Rpl14, Ribosomal_L14e domain-containing protein in Cavia porcellus

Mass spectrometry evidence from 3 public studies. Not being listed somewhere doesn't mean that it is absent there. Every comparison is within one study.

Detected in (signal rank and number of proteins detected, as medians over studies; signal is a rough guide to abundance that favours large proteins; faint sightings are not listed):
- cochlea  rank 640 of 1300 (1 study)
- sclera  rank 1400 of 6100 (1 study)
- choroid  rank 1600 of 6700 (1 study)
- retina  rank 1700 of 6600 (1 study)

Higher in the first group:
- aortic constriction plus isoproterenol heart failure vs sham control, in left ventricle free wall of guinea pig hearts: 1.3-fold (n=4)